# Napsa, Napsin-A in Mus musculus [O09043]

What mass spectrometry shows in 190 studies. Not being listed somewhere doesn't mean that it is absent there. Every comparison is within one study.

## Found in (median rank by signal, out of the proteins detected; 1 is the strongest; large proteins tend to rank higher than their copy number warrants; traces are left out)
urine [#18 of 420 (9 studies, middle half 12 to 20)]
liver-recruited macrophages [#100 of 4600 (1 study)]
alveolar macrophages [#110 of 4000 (1 study)]
Hoxb8-derived neutrophils [#160 of 3900 (1 study)]
bronchoalveolar lavage fluid [#150 of 1100 (3 studies, 82 to 330)]
splenic red pulp macrophages [#560 of 6400 (1 study)]
blood serum [#300 of 950 (2 studies, 250 to 340)]
Hoxb8-derived macrophages [#720 of 5100 (2 studies, 410 to 1000)]
forearm bone [#850 of 6400 (1 study)]
ascites [#420 of 1500 (2 studies, 350 to 480)]
MutuDC cells [#940 of 6400 (1 study)]
bone marrow-derived dendritic cells [#670 of 3200 (1 study)]
femur [#950 of 6200 (1 study)]
spinal cord macrophages [#1100 of 8400 (1 study)]
pelvis [#980 of 6100 (1 study)]
lineage-negative bone marrow cells [#800 of 4000 (1 study)]
blood plasma [#360 of 830 (11 studies, middle half 270 to 420)]
calvaria [#880 of 4600 (1 study)]
lung [#1000 of 6300 (14 studies, middle half 510 to 2100)]
kidney cortex [#540 of 1700 (1 study)]
kidney [#950 of 5100 (26 studies, middle half 340 to 1300)]
type II pneumocytes [#540 of 1600 (1 study)]
monocytic MDSCs [#590 of 1900 (1 study)]
leukemia stem cells [#1100 of 6100 (2 studies, 360 to 1900)]
bone marrow neutrophils [#960 of 3700 (4 studies, 330 to 1900)]
blood myeloid cells [#1200 of 6000 (1 study)]
bone marrow-derived macrophages [#1300 of 6200 (7 studies, 740 to 4200)]
bone marrow [#1100 of 4400 (4 studies, 620 to 1600)]
glomerulus [#1300 of 5100 (2 studies, 910 to 1800)]
bone marrow inflammatory monocytes [#1600 of 6700 (1 study)]
AML cells [#1500 of 5600 (1 study)]
kidney tubules [#1600 of 6100 (2 studies, 1400 to 1800)]
primary hepatocytes [#1500 of 4900 (2 studies, 1400 to 1600)]
hematopoietic progenitor cells [#1800 of 6600 (1 study)]
RAW264.7 cells [#1500 of 4500 (2 studies, 1300 to 1700)]
J774A.1 cells [#1800 of 5900 (1 study)]
spleen [#1900 of 7000 (8 studies, middle half 1200 to 2200)]
BV-2 cells [#2300 of 8100 (1 study)]
preosteoclasts [#2100 of 5600 (1 study)]
lung neutrophils [#1800 of 4000 (2 studies, 1300 to 2200)]
synovial fluid [#1200 of 2000 (1 study)]
kidney (Mus musculus with Mouse kidney parvovirus) [#1300 of 2100 (1 study)]
Hoxb8 progenitor cells [#2000 of 4800 (1 study)]
blood basophils [#1800 of 3700 (1 study)]
liver [#2300 of 5700 (33 studies, middle half 1700 to 3000)]
hepatocytes [#2200 of 5300 (2 studies, 2100 to 2300)]
kidney glomerulus [#2900 of 8800 (1 study)]
Ba/F3 cells [#1900 of 3900 (2 studies, 1700 to 2100)]
cytotoxic T cells [#2600 of 6800 (3 studies, 2200 to 2700)]
bone marrow monocytes [#2000 of 4100 (1 study)]
IMG microglial cells [#2900 of 7700 (2 studies, 1800 to 3900)]
lung tumor [#2400 of 5500 (1 study)]
late 1-cell embryo [#2400 of 5200 (2 studies, 2000 to 2800)]
macrophages [#2600 of 5500 (2 studies, 1400 to 3800)]
gonadal white adipocytes [#3100 of 7600 (1 study)]
BMA3.1A7 cells [#2600 of 5500 (1 study)]
jejunum [#3100 of 7600 (2 studies, 1700 to 4600)]
epididymal white adipose tissue [#3000 of 6700 (2 studies, 2600 to 3400)]
subcutaneous white adipose tissue [#3100 of 6900 (2 studies, 3000 to 3200)]
MII oocytes [#2700 of 5200 (2 studies, 2200 to 3200)]
activated B cells [#3500 of 7800 (2 studies, 2400 to 4600)]
marginal zone B cells [#2800 of 4900 (1 study)]
splenic marginal zone B cells [#2800 of 4900 (1 study)]
CD4+ T cells [#3400 of 7100 (4 studies, 2800 to 4300)]
thymus [#3600 of 7900 (2 studies, 3100 to 4100)]
blood progenitor cells [#3800 of 8300 (1 study)]
T cells [#3600 of 7400 (1 study)]
CD8 T cells [#3400 of 6800 (2 studies, 2800 to 4100)]
B cells [#3500 of 6000 (1 study)]
colon [#4200 of 8200 (2 studies, 3800 to 4500)]
intestine [#4200 of 7800 (2 studies, 3700 to 4700)]
immortalized bone marrow-derived macrophages [#3900 of 6300 (1 study)]
peritoneal macrophages [#4700 of 6800 (1 study)]
glomeruli [#5600 of 9700 (1 study)]
visceral adipose tissue [#5600 of 8700 (1 study)]
subcutaneous adipose tissue [#5600 of 8700 (1 study)]

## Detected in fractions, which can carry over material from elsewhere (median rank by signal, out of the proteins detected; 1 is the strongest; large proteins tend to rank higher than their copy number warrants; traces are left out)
bone marrow, membranes [#130 of 8500 (1 study)]
blood serum, chylomicrons [#44 of 320 (1 study)]
blood serum, LDL [#76 of 400 (1 study)]
bronchoalveolar lavage fluid, extracellular vesicles [#60 of 220 (1 study)]
brain endothelial cells, extracellular vesicles [#440 of 4900 (1 study)]
kidney, mitochondria [#270 of 1600 (1 study)]
blood serum, VLDL [#250 of 960 (1 study)]
bone marrow, cytoplasm [#830 of 7300 (1 study)]
lung, extracellular vesicles [#640 of 3600 (1 study)]
kidney, nuclear extract [#1500 of 7200 (1 study)]
bone marrow neutrophils, neutrophil extracellular traps [#1200 of 4600 (1 study)]
lung, nuclear extract [#1900 of 7400 (1 study)]

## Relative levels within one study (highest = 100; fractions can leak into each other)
kidney 100, liver 10, brain 6
late 2-cell embryo 100, late 1-cell embryo 94, 4-cell embryo 93, 8-cell embryo 80, down to blastocyst 45
BV-2 cells 100, cultured microglia 7
kidney 100, liver 18, brain 9
kidney 100, spleen 36, bone marrow 24, lung 19, down to gonadal adipose tissue 8

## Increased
TLR9 ligand added vs none, in wild-type B cells stimulated with anti-IgM and anti-CD40, in splenic CD23+ B cells from mice, purified and stimulated in vitro: 1.3-fold (n=4)
TLR9 ligand added vs none, in Rock1 knockout B cells stimulated with anti-IgM and anti-CD40, in splenic CD23+ B cells from mice, purified and stimulated in vitro: 1.8-fold (n=4)
5 days after Trypanosoma brucei brucei infection vs before infection, in haptoglobin-knockout mice, in blood plasma of haptoglobin-knockout mice: 1.6-fold (n=4)
12 days after Trypanosoma brucei brucei infection vs before infection, in haptoglobin-knockout mice, in blood plasma of haptoglobin-knockout mice: quantified only in Hp-/-, infected (n=3)
adenine-induced chronic kidney disease vs control diet, both vehicle-treated, in tibial bone marrow of adult male C57BL/6JCrl mice: 1.7-fold (n=5)
CD3/CD28 activation for 24 h vs non-stimulated, empty vector, in primary CD4+ T cells from mice transduced with an empty vector: 1.6-fold (n=4)
CD3/CD28 activation for 48 h vs non-stimulated, empty vector, in primary CD4+ T cells from mice transduced with an empty vector: 2.3-fold (n=4)
Dot1l knockout vs wild type, in mouse CD8 T cells activated and expanded in culture for 8 days: 1.9-fold (n=4)
SGC-0946 vs DMSO, in mouse CD8 T cells activated and expanded in culture for 8 days: 2.5-fold (n=4)
DSS colitis vs untreated, in FFPE colon tissue of mice: quantified only in DSS (n=3)
day 4 neutrophils vs day 0 progenitors, control cells, in neutrophils differentiated from mouse Hoxb8 cells for 4 days vs mouse Hoxb8 cell-derived progenitors, before differentiation: 18-fold (n=3)
unilateral ureteral obstruction vs sham operation, in kidney of adult mice: 9.6-fold (n=5)
4 weeks vs 1 week of age, in kidney of C57BL/6J mice: 1.6-fold (n=10)
TUT4/7 inhibitor 2266 vs DMSO vehicle, in Meis1/Hoxa9-transformed mouse leukemic cells: 2-fold (n=4)
monocytic MDSC vs TAM, in purified monocytic myeloid-derived suppressor cells differentiated ex vivo from bone marrow of C57BL/6 mice vs ex vivo differentiated bone marrow-derived myeloid cells of C57BL/6 mice cultured in B16F0-MCSF conditioned medium: 2.2-fold (n=3)
cerulein-induced acute pancreatitis vs sham, in pancreas of mice: 3.2-fold (n=6)
24 h 2D culture of primary hepatocytes vs whole liver, in primary hepatocytes isolated from liver of adult male C57BL/6NTac mice and 2D-cultured vs liver of adult male C57BL/6NTac mice: 1.9-fold (n=8)
imiquimod with vehicle gel vs vehicle gel only, in back skin of adult mice: 3-fold (n=6)
4 weeks vs 1 week of age, in spleen of C57BL/6J mice: 2.2-fold (n=10)

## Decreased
activated vs naive, in primary B cells from mouse lymph nodes: 4.7-fold (n=3)
chronic inflammation vs control, in CD11b-low precursors, in Ly6C-high CD11b-low monocytes (homeostatic osteoclast precursors) sorted from bone marrow of mice: 1.5-fold (n=4)
FOXK1 overexpression vs empty vector, both activated with CD3/CD28 for 24 h, in primary CD4+ T cells from mice transduced with a Foxk1 vector vs primary CD4+ T cells from mice transduced with an empty vector: 2.3-fold (n=4)
FOXK1 overexpression vs empty vector, both activated with CD3/CD28 for 48 h, in primary CD4+ T cells from mice transduced with a Foxk1 vector vs primary CD4+ T cells from mice transduced with an empty vector: 3-fold (n=4)
CD3/CD28 stimulation for 48 h vs not stimulated, Foxk1 knockout, in CD8+ T cells from wild-type mice: 3.9-fold (n=4)
LPS (24 h) vs untreated, in wild type cells, in immortalized adult-derived mouse microglial (IMG) cells: 1.5-fold (n=3)
Kdm5b knockout pool vs wild type, both with 50 mM ethanol for 24 h, in immortalized adult-derived mouse microglial (IMG) cells: 1.7-fold (n=3)
Kdm5b knockout pool vs wild type, both with LPS for 24 h, in immortalized adult-derived mouse microglial (IMG) cells: 2.1-fold (n=3)
LPS (24 h) vs untreated, in MARCKS knockout cells, in immortalized mouse macrophages with CRISPR MARCKS knockout: 1.8-fold (n=3)
Coxiella burnetii infection vs uninfected, in extracellular vesicles from J774 mouse macrophage cultures: 1.7-fold
ischemia-reperfusion injury vs sham, both on methionine-deprived diet, in kidney of male mice: 2-fold (n=3)
methionine-deprived diet vs control diet, both after ischemia-reperfusion injury, in kidney of male mice: 1.6-fold (n=3)
liver-specific Uox knockout vs control, in kidney of mice with hepatocyte-specific Uox deletion and control mice: 1.8-fold (n=6)
late 2-cell embryos vs late 1-cell embryos, in late 2-cell embryos of B6D2F1 mice vs late 1-cell embryos of B6D2F1 mice: 3.4-fold (n=2)
DEN-induced tumor vs saline-treated liver, in mitochondria isolated from liver of adult C3H/HeJ mice: 5.7-fold (n=8)
DEN-induced tumor vs nontumor tissue of DEN-treated mice, in mitochondria isolated from liver of adult C3H/HeJ mice: 2.7-fold (n=9)
CCl4 vs olive oil control, in liver of male C57BL/6 mice: 1.3-fold (n=3)
IMT vs vehicle, both on a chow diet, in liver tissue of adult male C57BL/6N mice on a chow diet: 2-fold (n=3)
advanced NASH (fibrotic) vs normal, in liver of mice: 1.6-fold (n=8)
high-fat diet vs normal chow diet, in liver of mice: 2-fold (n=8)
Ndufs4 knockout vs non-targeting control, in allograft tumors of mouse melanoma cells grown in C57BL/6 mice: 2.2-fold (n=4)
DMXAA (4 h) vs DMSO, in serum-free conditioned medium of mouse RAW264.7 macrophage cells: 1.6-fold (n=3)
LPS vs untreated, in ROSA control knockout cells, in RAW264.7-Dox-Cas9 mouse macrophage cells with Cas9 induced by doxycycline: 3-fold (n=3)
zileuton vs vehicle gel, both with imiquimod, in back skin of adult mice: 1.6-fold (n=6)
cligosiban vs vehicle gel, both with imiquimod, in back skin of adult mice: 1.8-fold (n=6)
anti-IL-17RA antibody vs vehicle gel, both with imiquimod, in back skin of adult mice: 1.6-fold (n=6)
cold (5 °C) vs thermoneutral (30 °C), 3 weeks, in subcutaneous white adipose tissue of male C57BL/6J mice: 1.8-fold (n=5)
2 weeks of hormone pellet vs before treatment, in urine of mice: 1.8-fold (n=8)
4 weeks of hormone pellet vs before treatment, in urine of mice: 2.1-fold (n=8)

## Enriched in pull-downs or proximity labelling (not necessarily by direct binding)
LysoTag (L+) lysosome IP vs control (L-) IP, in lysosome immunoprecipitates from liver of adult mice: 130-fold (n=3)
biotin added vs no biotin, after yeast cell uptake, in streptavidin pull-downs from mouse MuTuDC dendritic cells expressing TurboID-IRAP: quantified only in with biotin (n=4)

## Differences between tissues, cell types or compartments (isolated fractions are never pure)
kidney vs brain, in Mus musculus: 16-fold higher (n=2)
kidney vs brain, in Mus musculus: 11-fold higher (n=2)
kidney vs liver, ZT4, in Mus musculus nuclear extract: 12-fold higher (n=3)
kidney vs liver, ZT7, in Mus musculus nuclear extract: 8.2-fold higher (n=3)
kidney vs liver, ZT10, in Mus musculus nuclear extract: 10-fold higher (n=3)
liver vs brain, in Mus musculus: 2-fold higher (n=2)
lung vs liver, ZT7, in Mus musculus nuclear extract: 16-fold higher (n=3)
lung vs liver, ZT10, in Mus musculus nuclear extract: 4.9-fold higher (n=3)